**Sortilin (Sort1) in Mus musculus**

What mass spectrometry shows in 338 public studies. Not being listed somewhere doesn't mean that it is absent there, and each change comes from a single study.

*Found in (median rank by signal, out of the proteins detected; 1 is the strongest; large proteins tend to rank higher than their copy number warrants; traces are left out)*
- gonadal white adipose tissue	no. 200 of 1000 (1 study)
- forebrain excitatory neurons	no. 790 of 4700 (1 study)
- sperm	no. 790 of 4200 (3 studies, 560 to 1000)
- bone marrow inflammatory monocytes	no. 1000 of 6700 (1 study)
- podocytes	no. 1100 of 7400 (1 study)
- nucleus accumbens	no. 960 of 5400 (1 study)
- cortical astrocytes	no. 1100 of 6500 (1 study)
- AML cells	no. 990 of 5600 (1 study)
- liver-recruited macrophages	no. 910 of 4600 (1 study)
- cerebrospinal fluid	no. 600 of 1900 (4 studies, 570 to 640)
- lung tumor	no. 1000 of 5500 (1 study)
- epididymal white adipose tissue	no. 1000 of 4800 (5 studies, 630 to 2100)
- colon epithelium (Mus musculus with Citrobacter rodentium)	no. 1200 of 6300 (1 study)
- subcutaneous adipose tissue	no. 1200 of 6200 (2 studies, 1000 to 1400)
- pancreatic epithelial cells	no. 1100 of 5400 (1 study)
- B16 cells	no. 1200 of 5600 (1 study)
- visceral adipose tissue	no. 1300 of 6300 (2 studies, 1200 to 1300)
- adipose tissue	no. 1400 of 6500 (1 study)
- thalamus	no. 1600 of 8800 (1 study)
- pancreatic islets	no. 1400 of 5900 (5 studies, 1100 to 3000)
- colon epithelial cells	no. 1400 of 5800 (4 studies, 1000 to 1900)
- gonadal adipose tissue	no. 1500 of 6400 (1 study)
- lung	no. 1400 of 5700 (19 studies, middle half 990 to 1700)
- subcutaneous white adipose tissue	no. 1500 of 6100 (3 studies, 1400 to 1700)
- gonadal white adipocytes	no. 1700 of 7600 (1 study)
- bronchoalveolar lavage fluid	no. 840 of 1900 (2 studies, 500 to 1200)
- small intestine	no. 1600 of 6900 (1 study)
- distal colon	no. 1600 of 6000 (1 study)
- Hoxb8-derived neutrophils	no. 1300 of 3900 (1 study)
- cortex	no. 1500 of 5400 (2 studies, 1100 to 1900)
- alveolar type 2 cells	no. 1300 of 3700 (1 study)
- cortical neurons	no. 1800 of 6900 (3 studies, 1600 to 3300)
- proximal colon	no. 1700 of 5900 (1 study)
- gastric epithelial cells	no. 1500 of 4400 (1 study)
- cerebral cortex	no. 1800 of 6300 (11 studies, middle half 1600 to 1900)
- nucleus pulposus	no. 1500 of 4300 (1 study)
- blood myeloid cells	no. 1800 of 6000 (1 study)
- alveolar macrophages	no. 1400 of 4000 (1 study)
- hippocampus	no. 1500 of 4300 (41 studies, middle half 1400 to 1800)
- cultured microglia	no. 2000 of 7000 (1 study)
- small intestine epithelium	no. 1700 of 4900 (1 study)
- hippocampal neurons	no. 2100 of 7300 (2 studies, 1800 to 2400)
- ileum	no. 1900 of 6100 (1 study)
- bone marrow neutrophils	no. 1600 of 4100 (2 studies, 1200 to 2000)
- brain	no. 1800 of 5400 (39 studies, middle half 1600 to 2300)
- forearm bone	no. 2000 of 6400 (1 study)
- corpus callosum	no. 1800 of 5100 (2 studies, 1700 to 2000)
- hippocampal slice culture	no. 1100 of 1800 (1 study)
- embryonic cerebral cortex	no. 2000 of 6200 (2 studies, 1900 to 2200)
- mini-oocytes	no. 2000 of 6000 (1 study)
- neocortex	no. 1800 of 5100 (1 study)
- cerebral microvessels	no. 1200 of 2300 (1 study)
- cortical cultures (Mus musculus with Human alphaherpesvirus 1)	no. 1700 of 4100 (1 study)
- superior mesenteric artery	no. 1300 of 2400 (1 study)
- type II pneumocytes	no. 1100 of 1600 (1 study)
- femur	no. 2100 of 6200 (1 study)
- intestinal epithelial cells	no. 2200 of 7300 (1 study)
- jejunum	no. 2300 of 7600 (2 studies, 1100 to 3500)
- lineage-negative bone marrow cells	no. 1700 of 4000 (1 study)
- bone marrow	no. 2100 of 6200 (3 studies, 1800 to 2900)
- forebrain	no. 2300 of 7600 (1 study)
- prefrontal cortex	no. 2000 of 5600 (4 studies, 1100 to 2300)
- brown adipose tissue	no. 1800 of 4700 (8 studies, middle half 1500 to 2100)
- frontal cortex	no. 2000 of 5400 (2 studies, 1800 to 2200)
- splenic red pulp macrophages	no. 2200 of 6400 (1 study)
- saliva	no. 1500 of 2700 (1 study)
- dentate gyrus	no. 1700 of 3800 (2 studies, 1600 to 1900)
- cancer-associated fibroblasts	no. 2100 of 5500 (1 study)
- bone marrow monocytes	no. 1800 of 4100 (1 study)
- pelvis	no. 2300 of 6100 (1 study)
- microglia	no. 2300 of 6300 (7 studies, 1600 to 3500)
- spinal cord neural stem cells	no. 2100 of 5400 (1 study)
- monocytic MDSCs	no. 1300 of 1900 (1 study)
- cultured hippocampal neurons	no. 2000 of 4400 (1 study)
- full-grown oocytes	no. 1900 of 4200 (1 study)
- testis	no. 2200 of 5500 (8 studies, middle half 2100 to 2500)
- NSC-34 cells	no. 2400 of 6300 (1 study)
- colon	no. 2400 of 6100 (6 studies, 1000 to 2600)
- cardiac outflow tract	no. 2400 of 6200 (1 study)
- cortical cultures	no. 2000 of 4200 (1 study)
- calvaria	no. 2100 of 4600 (1 study)
- hepatoma cells	no. 2900 of 8600 (1 study)
- hypothalamus	no. 2600 of 6700 (4 studies, 2100 to 3100)
- intestine	no. 2800 of 7600 (3 studies, 1700 to 4000)
- cortico-hippocampal neurons	no. 2000 of 3800 (1 study)
- bone marrow-derived dendritic cells	no. 1800 of 3200 (1 study)
- Paneth cells (Mus musculus with Salmonella enterica)	no. 2200 of 4600 (1 study)
- hippocampal CA pyramidal cell layer	no. 2000 of 3800 (1 study)
- gastruloids	no. 2100 of 4400 (1 study)
- spinal cord	no. 2400 of 5400 (2 studies, 2300 to 2500)
- Ba/F3 cells	no. 2500 of 5700 (1 study)
- Purkinje cells	no. 1700 of 2600 (1 study)
- Paneth cells	no. 2300 of 4600 (1 study)
- mixed forebrain culture	no. 1900 of 3300 (1 study)
- head	no. 2600 of 5800 (1 study)
- thoracic aorta	no. 3000 of 7900 (1 study)
- skeletal muscle	no. 3000 of 7500 (2 studies, 2300 to 3600)
- left atrium	no. 2500 of 5300 (2 studies)
- glomeruli	no. 3400 of 9700 (1 study)
- Hoxb8 progenitor cells	no. 2400 of 4800 (1 study)
- blood progenitor cells	no. 3200 of 8300 (1 study)
- retina	no. 2900 of 6700 (4 studies, 2800 to 3000)
- neural stem cells	no. 2200 of 4000 (3 studies, 2200 to 2600)
- striatum	no. 2600 of 5700 (7 studies, 1800 to 2900)
- peritoneal macrophages	no. 2900 of 6800 (1 study)
- tendon	no. 2100 of 3600 (1 study)
- right atrium	no. 2600 of 5500 (2 studies, 2500 to 2700)
- circle of Willis	no. 2300 of 4000 (1 study)
- synovial fluid cells	no. 2000 of 3100 (1 study)
- inhibitory forebrain neurons	no. 2200 of 3800 (1 study)
- GT1-7 cells	no. 2400 of 4200 (1 study)
- brain endothelial cells	no. 2600 of 4900 (4 studies, 1800 to 3000)
- B16-F10 cells	no. 3200 of 7400 (1 study)
- stomach	no. 3200 of 7700 (3 studies, 3000 to 3300)
- anterior presomitic mesoderm	no. 3300 of 7500 (1 study)
- astrocytes	no. 3100 of 6800 (2 studies, 2800 to 3400)
- midbrain	no. 2700 of 5100 (1 study)
- spinal cord stem cell cultures	no. 3300 of 7700 (1 study)
- paw skin	no. 3200 of 6900 (2 studies, 2800 to 3600)
- sublingual gland	no. 2400 of 3900 (1 study)
- MIN6 cells	no. 3500 of 8300 (1 study)
- aorta	no. 2600 of 4600 (2 studies, 2300 to 2900)
- posterior presomitic mesoderm	no. 3300 of 7400 (1 study)
- lens	no. 2200 of 3200 (1 study)
- cardiomyocytes	no. 2900 of 5500 (1 study)
- large intestine	no. 3300 of 7300 (1 study)
- submandibular gland	no. 2400 of 3600 (1 study)
- kidney	no. 3200 of 6600 (11 studies, middle half 2600 to 4100)
- cerebellum	no. 3200 of 6600 (5 studies, 2200 to 4300)
- somites	no. 3400 of 7500 (1 study)
- N9 microglia	no. 3200 of 6300 (1 study)
- Neuro-2a cells	no. 3400 of 7200 (2 studies, 1800 to 5000)
- lung neutrophils	no. 2600 of 4200 (1 study)
- embryo	no. 3000 of 5700 (1 study)
- embryo head	no. 3500 of 7400 (1 study)
- neuroblastoma tumor	no. 3700 of 8200 (2 studies, 3600 to 3800)
- dentate gyrus granule cell layer	no. 2500 of 3700 (1 study)
- kidney glomerulus	no. 3800 of 8800 (1 study)
- macrophages	no. 3000 of 5500 (2 studies, 2800 to 3200)
- sciatic nerve	no. 3400 of 6700 (4 studies, 1900 to 4400)
- Hoxb8-derived macrophages	no. 3000 of 5100 (2 studies, 2700 to 3200)
- glomerulus	no. 3300 of 6100 (3 studies, 2700 to 3400)
- colon (Mus musculus with Citrobacter rodentium)	no. 2900 of 4700 (1 study)
- dorsal root ganglion	no. 3800 of 7900 (3 studies, 1900 to 3800)
- peritoneal exudate cells	no. 3100 of 4700 (1 study)
- lung fibroblasts	no. 3800 of 7100 (1 study)
- spleen	no. 4100 of 7800 (6 studies, 1800 to 4600)
- preosteoclasts	no. 3500 of 5600 (1 study)
- round spermatids	no. 3800 of 6100 (2 studies, 3000 to 4500)
- mIMCD3 cells	no. 3700 of 5400 (1 study)
- spermatogonia	no. 4300 of 7300 (1 study)
- pancreas	no. 4300 of 7400 (2 studies, 4100 to 4600)
- spinal cord macrophages	no. 4600 of 8400 (1 study)
- liver	no. 4300 of 7200 (13 studies, middle half 3800 to 5300)
- primary neurons	no. 4900 of 9200 (1 study)
- kidney tubules	no. 4600 of 6600 (1 study)

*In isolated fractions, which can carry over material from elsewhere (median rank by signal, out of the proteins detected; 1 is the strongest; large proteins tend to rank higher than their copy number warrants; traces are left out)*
- adipocytes, extracellular vesicles	no. 120 of 1800 (1 study)
- B16-F1 cells, extracellular vesicles	no. 140 of 1500 (1 study)
- B16-F10 cells, extracellular vesicles	no. 180 of 1400 (2 studies, 140 to 220)
- lung, extracellular vesicles	no. 240 of 2600 (1 study)
- cancer-associated fibroblasts, culture medium	no. 300 of 3400 (1 study)
- B16-F1R2 cells, extracellular vesicles	no. 220 of 1500 (1 study)
- bone marrow-derived macrophages, phagosomes	no. 250 of 2100 (1 study)
- hippocampus, autophagic vesicles	no. 240 of 1800 (1 study)
- brain, extracellular vesicles	no. 300 of 2100 (3 studies, 280 to 380)
- brain, synaptoneurosomes	no. 750 of 4300 (1 study)
- lung, integral membranes	no. 590 of 2200 (1 study)
- brain, membranes	no. 860 of 4300 (2 studies, 770 to 950)
- gonadal white adipocytes, culture medium	no. 1400 of 6900 (1 study)
- bone marrow, membranes	no. 1600 of 8500 (1 study)
- striatum, synaptosomes	no. 1600 of 7800 (1 study)
- cerebral cortex, cytosol	no. 1700 of 8200 (1 study)
- hippocampus, synaptosomes	no. 1400 of 5000 (3 studies, 910 to 1800)
- hippocampus, cytosol	no. 1800 of 7800 (1 study)
- cerebral cortex, synaptosomes	no. 2000 of 8100 (1 study)
- lung, nuclear extract	no. 2000 of 7400 (1 study)
- brain microvessels, microvascular fragments	no. 2500 of 9100 (1 study)
- cerebral cortex, synaptoneurosomes	no. 2500 of 8600 (1 study)

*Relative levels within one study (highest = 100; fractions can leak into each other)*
- left atrium 100, right atrium 80
- brain 100, kidney 40, liver 29
- lung 100
- cultured microglia 100, microglia 27
- brain 100, kidney 34, liver 30
- gonadal adipose tissue 100, lung 89, subcutaneous white adipose tissue 76, brain 69, down to kidney 13

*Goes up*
- cerebrospinal fluid of 3-month-old C57BL/6J mice | pexidartinib (PLX3397) microglia depletion vs untreated control | 1.5-fold (n=9)
- mouse embryonic stem cells (E14TG2a) differentiated towards epiblast-like cells | 48 h of epiblast-like cell induction vs untreated | quantified only in 48 h (n=4)
- mouse embryonic stem cells (E14TG2a) differentiated towards epiblast-like cells | 72 h of epiblast-like cell induction vs untreated | quantified only in 72 h (n=4)
- mouse embryonic stem cell-derived gastruloids | 48 h vs 0 h | 5.1-fold (n=3)
- mouse embryonic stem cell-derived gastruloids | 72 h vs 0 h | 5.7-fold (n=3)
- mouse embryonic stem cell-derived gastruloids | 96 h vs 0 h | 4.5-fold (n=3)
- mouse embryonic stem cell-derived gastruloids | 120 h vs 0 h | 4.3-fold (n=3)
- heart tissue of mice | heterozygous Chchd10 mutant knock-in vs wild type | 1.3-fold (n=4)
- Hoxb8-immortalized myeloid progenitors from C57BL/6 mice differentiated into macrophages in culture | CCDC134 knockout vs control sgRen | 1.5-fold (n=4)
- neutrophils differentiated from mouse Hoxb8 cells for 4 days vs mouse Hoxb8 cell-derived progenitors, before differentiation | day 4 neutrophils vs day 0 progenitors, control cells | 2.6-fold (n=3)
- inguinal white adipose tissue of adult male C57BL/6J mice | high-fat diet-induced obesity vs chow-fed control | 2.2-fold (n=5)
- cultured mouse keratinocytes co-cultured with dermal fibroblasts | Foxn1 overexpression vs GFP control, both in hypoxia | 4.2-fold
- extracted fraction of kidneys from mice | Pkd1nl/nl vs wild type | 3.4-fold (n=4)
- Lin-negative leukemia stem cells sorted from spleens of leukemic mice | Slc6a6 (TauT) knockout vs wild type | 8.4-fold (n=5)
- livers of adult female mice after 24 h fasting | hepatocyte Tsc1 knockout vs wild type | 1.5-fold (n=4)
- cytoplasmic fraction of livers from 3-month-old C57BL/6 mice | hepatocyte-specific Atg7 knockout vs control | 7.2-fold
- cytoplasmic fraction of livers from 3-month-old C57BL/6 mice | hepatocyte Atg7 knockout with p62 S351A vs control | 9.5-fold
- quiescent primary lung fibroblasts from mice, grown to confluence in culture | 32 °C vs 37 °C, both in 350 mOsm/l medium | 1.4-fold (n=2)
- mouse embryonic fibroblast (MEF) cells | osmotic stress (sucrose 450 mosm/L, 24 h) vs control medium, both mock transfected | 1.8-fold (n=5)
- mouse embryonic fibroblast (MEF) cells | osmotic stress (sucrose 450 mosm/L, 24 h) vs control medium, both Bpgm knockdown | 1.6-fold (n=5)
- mouse MH22a hepatoma cells | tirapazamine-resistant subline (kept in 5 µM tirapazamine) vs parental line | 1.5-fold (n=3)
- purified monocytic myeloid-derived suppressor cells differentiated ex vivo from bone marrow of C57BL/6 mice vs ex vivo differentiated bone marrow-derived myeloid cells of C57BL/6 mice cultured in B16F0-MCSF conditioned medium | monocytic MDSC vs TAM | 5.3-fold (n=3)
- sorted male germ cells from mouse testis | round spermatids vs late diplotene spermatocytes | quantified only in Round spermatids (n=3)
- sorted male germ cells from mouse testis | zygotene vs leptotene spermatocytes | 1.7-fold (n=3)
- sorted male germ cells from mouse testis | early pachytene vs zygotene spermatocytes | 2.9-fold (n=3)

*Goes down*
- adipocyte-derived extracellular vesicles from epididymal white adipose tissue of male C57BL/6J mice, isolated by ultracentrifugation | obese vs lean mice, ultracentrifugation-isolated AdEVs | 3.3-fold (n=4)
- adipocyte-derived extracellular vesicles from epididymal white adipose tissue of male C57BL/6J mice, isolated by size-exclusion chromatography | obese vs lean mice, SEC-isolated AdEVs | 3.3-fold (n=4)
- membrane fraction of bone marrow cells from INR leukemic mice cultured ex vivo | methyl beta-cyclodextrin (24 h) vs vehicle | 1.6-fold (n=3)
- cytoplasmic fraction of bone marrow cells from INR leukemic mice co-cultured with bone marrow endothelial cells | Compound 27 Elovl1 inhibitor (5 days) vs vehicle | 2.8-fold (n=3)
- membrane fraction of bone marrow cells from INR leukemic mice co-cultured with bone marrow endothelial cells | Compound 27 Elovl1 inhibitor (7 days) vs vehicle | 2.7-fold (n=3)
- brown adipose tissue of mice | Emc3 knockout vs floxed control | 5.1-fold (n=3)
- cerebral cortex of 10-day-old mice | Pex2 knockout vs control | 1.5-fold (n=5)
- epididymal visceral white adipose tissue of mice | 4 weeks high-fat diet then 4 weeks chow vs 8 weeks regular chow | 5.9-fold (n=5)
- medium conditioned for 24 h by gonadal white adipose tissue adipocytes from high-fat-diet-fed mice | medium from Atg7 knockout adipocytes vs medium from wild type adipocytes, both on high-fat diet | 1.7-fold (n=4)
- mouse Hepa1-6 hepatoma cells | 6-AN/Cys@ZIF-8 (24 h) vs untreated | 1.5-fold (n=4)
- primary hepatocytes isolated from mouse liver, cultured | Lrrc58 siRNA B vs scramble siRNA | 1.3-fold (n=5)
- Hoxb8-derived mouse macrophages | Borcs7 knockout vs vector control | 1.6-fold (n=8)
- immortalized adult-derived mouse microglial (IMG) cells | LPS (24 h) vs untreated, in Kdm5b knockout cells | 1.7-fold (n=3)
- liver of male C57BL/6 mice | CCl4 vs olive oil control | 1.4-fold (n=3)
- liver of C57BL/6J mice | 4 weeks vs 1 week of age | 3.1-fold (n=10)
- liver of mice | liver-specific Lonp1 knockout vs wild type | 1.7-fold (n=3)
- liver of mice | high-fat diet vs normal chow diet | 2-fold (n=8)
- mouse macrophages in culture | Neisseria OMVs (50 µg/mL, 24 h) vs PBS | 2.3-fold (n=3)
- macrophages differentiated in culture from mouse Hoxb8 progenitors with M-CSF | poly(I:C) (10 µg/ml, 24 h) vs untrained | 1.8-fold (n=4)
- CD11b-positive microglia isolated from cerebrum of mice | APP NL-G-F knock-in vs wild type, 12 months old | 1.8-fold (n=3)
- pancreas of mice | cerulein-induced acute pancreatitis vs sham | 2.6-fold (n=6)
- pancreatic islets of female mice | beta-cell Vps41 knockout vs floxed control | 3.8-fold (n=3)
- small intestinal crypts of young mice | dietary restriction vs ad libitum feeding | 1.6-fold (n=4)
- superior mesenteric artery of 14-week-old mice | smooth muscle-specific LRP1 knockout vs wild type | quantified only in wild type (n=4)
- testes of adult mice | Mov10l1 conditional knockout vs littermate control | 2-fold (n=5)
- visceral white adipose tissue of adult male C57BL/6 mice | high-fat diet vs control diet | 2.3-fold (n=6)
- visceral white adipose tissue of adult male C57BL/6 mice | high-fat diet in low responders vs control diet | 1.5-fold (n=6)

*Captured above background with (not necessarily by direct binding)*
- streptavidin pull-downs from ventral midbrain of adult mice with APEX2 expressed in dopaminergic neurons | APEX2 labeling vs APEX2-negative control | quantified only in VM APEX2 (n=4)

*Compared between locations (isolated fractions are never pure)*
- Mus musculus | isolated brain endothelial cells vs full brain tissue | 1.5-fold lower (n=4)
- Mus musculus synaptic membranes | cerebellum vs hippocampus, males | 2-fold lower (n=4)
- Mus musculus | cerebellum vs frontal cortex | 1.9-fold lower (n=8)
- Mus musculus | dorsal spinal cord vs dorsal root ganglia | 1.8-fold higher (n=6)
- FACS-sorted cells from mouse embryonic stem cell-derived gastruloids | BFP-positive vs reporter-negative cells | 3-fold lower (n=3)
- Mus musculus | kidney vs brain | 2.6-fold lower (n=2)
- Mus musculus | kidney vs brain | 3-fold lower (n=2)
- heart tissue of mice | left atrium vs left ventricle | quantified only in left atrium (n=3)
- Mus musculus | liver vs brain | 3.5-fold lower (n=2)
- Mus musculus | liver vs brain | 3.4-fold lower (n=2)
- Mus musculus | lung vs kidney | quantified only in lung (n=3)
- Mus musculus nuclear extract | lung vs liver, ZT7 | quantified only in Lung ZT7 (n=3)
- heart tissue of mice | right atrium vs right ventricle | quantified only in right atrium (n=3)

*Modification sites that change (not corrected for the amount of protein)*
- S819 phosphorylation (Q6PHU5): mouse 3T3-L1 adipocytes differentiated in culture | dexamethasone vs untreated, both insulin-stimulated | 2.1-fold lower (n=4)
- S819 phosphorylation (Q6PHU5): mouse 3T3-L1 adipocytes differentiated in culture | dexamethasone vs untreated, both unstimulated | 2-fold lower (n=4)
- S819 phosphorylation (Q6PHU5): hearts of 15-week-old male FVB mice | ErbB2 knock-in with ERRα knockout vs wild type | 2.5-fold higher (n=5)
- S819 phosphorylation (Q6PHU5): mouse NMuMG mammary epithelial cells stably expressing the indicated construct | Fgfr2 lacking exon 18 overexpression vs GFP | 1.8-fold higher (n=4)
- S819 phosphorylation (Q6PHU5): striatum of mice | low dose SKF vs vehicle | 19-fold lower (n=4)